## AaeL_AAEL005722 60S ribosomal protein L7a, Aedes aegypti [Q0IFE0]

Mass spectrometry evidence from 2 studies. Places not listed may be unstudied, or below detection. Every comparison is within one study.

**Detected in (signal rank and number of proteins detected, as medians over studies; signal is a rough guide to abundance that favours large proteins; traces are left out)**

midgut [rank 48 of 2900 (1 study)]
Aag-2 cells [rank 79 of 1400 (1 study)]
Aag-2 cells (Aedes aegypti with Chikungunya virus) [rank 100 of 1300 (1 study)]